Title: Phosphatidate cytidylyltransferase, mitochondrial (CG33331) in Drosophila melanogaster

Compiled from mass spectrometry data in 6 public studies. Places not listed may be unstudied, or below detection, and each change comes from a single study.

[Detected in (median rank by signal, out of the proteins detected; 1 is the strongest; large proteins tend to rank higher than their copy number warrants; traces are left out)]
- head	no. 2500 of 5800 (2 studies, 2100 to 2900)
- prepupa	no. 4000 of 6900 (1 study)

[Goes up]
- POLγ exonuclease-deficient mtDNA mutator vs tamas wild-type control — fat body of third instar Drosophila melanogaster larvae — 2.3-fold (n=4)
- P. entomophila infection (6 h) vs uninfected — dissected guts of adult male Drosophila melanogaster — 1.5-fold (n=5)
- Lsp2 knockdown vs control — Drosophila melanogaster prepupae — 1.6-fold (n=6)
- Fl(2)d knockdown vs lacZ control knockdown — Drosophila S2R+ cells — 1.8-fold (n=4)